**BT_3889 (Subtilisin-like serine protease) in Bacteroides thetaiotaomicron**

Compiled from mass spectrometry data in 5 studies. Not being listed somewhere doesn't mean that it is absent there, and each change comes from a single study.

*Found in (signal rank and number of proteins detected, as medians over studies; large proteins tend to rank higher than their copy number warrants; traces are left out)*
cultured cells (Bacteroides thetaiotaomicron with Agathobacter rectalis)  rank 990 of 2000 (1 study)
cultured cells  rank 1000 of 1900 (4 studies, 950 to 1500)

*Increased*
bamH deletion vs wild type [total membrane fraction of Bacteroides thetaiotaomicron VPI-5482 cultured anaerobically in rich medium]: 1.7-fold (n=3)